== LOC110256441 Protegrin 4, Sus scrofa ==

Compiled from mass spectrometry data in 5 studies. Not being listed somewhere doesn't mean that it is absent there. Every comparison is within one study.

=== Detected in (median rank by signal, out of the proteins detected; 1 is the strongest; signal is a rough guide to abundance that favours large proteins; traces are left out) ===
- lung | no. 260 of 4600 (1 study)
- liver | no. 1100 of 3700 (2 studies, 540 to 1700)
- glomerulus | no. 760 of 1400 (1 study)

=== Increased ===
- backfat of Ningxiang barrow pigs; 360 days vs 60 days of age: 2.2× (n=3)